**YCP4 Flavoprotein-like protein YCP4 in Saccharomyces cerevisiae [P25349]**

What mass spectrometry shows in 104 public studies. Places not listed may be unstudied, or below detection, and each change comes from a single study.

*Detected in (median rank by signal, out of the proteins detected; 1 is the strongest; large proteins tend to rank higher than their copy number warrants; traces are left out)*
cultured cells; #500 of 3000 (87 studies, middle half 360 to 600)
colonies; #500 of 2500 (1 study)
meiotic cells; #750 of 2600 (1 study)
yeast bread (Triticum aestivum with Saccharomyces cerevisiae); #610 of 1400 (1 study)

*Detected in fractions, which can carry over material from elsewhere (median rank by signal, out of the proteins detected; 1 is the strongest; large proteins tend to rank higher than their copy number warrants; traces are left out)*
cultured cells, carbonate-washed membranes; #43 of 2900 (1 study)
cultured cells, vacuolar membrane; #160 of 2600 (1 study)
cultured cells, crude membranes; #200 of 3500 (1 study)
cultured cells, ER membranes, Elo3 immunoisolation; #170 of 2100 (1 study)
cultured cells, 1,000 g pellet; #300 of 3900 (1 study)
cultured cells, vacuoles; #250 of 2000 (2 studies, 230 to 270)
cultured cells, 6,000 g pellet; #370 of 4000 (1 study)
cultured cells, 3,000 g pellet; #370 of 3900 (1 study)
cultured cells, ER membranes, Rtn1 immunoisolation; #240 of 1600 (1 study)
cultured cells, insoluble fraction; #360 of 3000 (2 studies, 280 to 440)
cultured cells, chromatin; #480 of 4300 (2 studies, 320 to 640)
cultured cells, mitochondria; #420 of 2900 (4 studies, 73 to 710)
cultured cells, 12,000 g pellet; #550 of 3600 (1 study)
cultured cells, nucleus; #660 of 3300 (1 study)

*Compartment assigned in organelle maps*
cytosol; yeast cells

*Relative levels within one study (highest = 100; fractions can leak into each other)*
fractions of cultured cells: carbonate-washed membranes 100, ER membranes, Rtn1 immunoisolation 75, crude membranes 42, whole 25
fractions of cultured cells: 100 kDa filter retentate 100
fractions of cultured cells: 1,000 g pellet 100, 3,000 g pellet 79, 6,000 g pellet 70, 12,000 g pellet 35, down to cytosol 4

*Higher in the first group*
nitrogen limitation (C/N 30) vs carbon limitation [Saccharomyces cerevisiae chemostat cultures at dilution rate 0.2 per hour]: 1.7-fold (n=2)
nitrogen limitation (C/N 50) vs carbon limitation [Saccharomyces cerevisiae chemostat cultures at dilution rate 0.2 per hour]: 2.9-fold (n=2)
nitrogen limitation (C/N 115) vs carbon limitation [Saccharomyces cerevisiae chemostat cultures at dilution rate 0.2 per hour]: 3.5-fold (n=2)
2 h glycerol at 37°C vs glucose, wild type [Saccharomyces cerevisiae BY4741 cells]: 1.9-fold (n=4)
ethanol vs glucose as carbon source, wild type [Saccharomyces cerevisiae cells]: 2-fold (n=4)
prior heat shock vs no heat shock, 20 h glucose starvation [haploid Saccharomyces cerevisiae cells grown in SCD medium]: 1.5-fold (n=4)

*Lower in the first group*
Zeocin vs untreated, in wild-type cells [chromatin fraction of alpha-factor G1-arrested Saccharomyces cerevisiae cells]: 1.5-fold (n=3)
2 h recovery vs YPE growth, wild type [Saccharomyces cerevisiae cells]: 1.7-fold (n=3)

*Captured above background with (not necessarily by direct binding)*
eGFP-Atg8 pull-down (wild-type Ede1) vs untagged control [anti-GFP pull-downs from rapamycin-treated Saccharomyces cerevisiae cells]: 3.2-fold (n=4)
Xrn1-TAP eluate vs total cell extract, post-diauxic shift [Xrn1-TAP affinity purifications from Saccharomyces cerevisiae (BY4741 background) vs total cell extracts of Saccharomyces cerevisiae Xrn1-TAP strain (BY4741 background)]: 5.6-fold (n=3)

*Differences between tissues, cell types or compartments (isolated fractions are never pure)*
pellet vs supernatant fraction, unstressed [high-speed sedimentation fractions of cross-linked lysate of Saccharomyces cerevisiae cells expressing Myc-tagged Tpk3]: 2.4-fold higher (n=3)
Elo3-isolated ER membranes vs whole cell lysate [Saccharomyces cerevisiae cells expressing Elo3 bait grown in SCD complete medium]: 6.2-fold higher (n=3)
Rtn1-isolated ER membranes vs whole cell lysate [Saccharomyces cerevisiae cells expressing Rtn1 bait grown in SCD complete medium]: 6.8-fold higher (n=3)

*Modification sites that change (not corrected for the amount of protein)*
T224 phosphorylation (P25349): nitrogen starvation vs exponential growth, wild type [Saccharomyces cerevisiae wild-type cells grown in synthetic dextrose complete medium]: 2-fold lower (n=6)
T230 phosphorylation (P25349): nitrogen starvation vs exponential growth, wild type [Saccharomyces cerevisiae wild-type cells grown in synthetic dextrose complete medium]: 1.6-fold lower (n=6)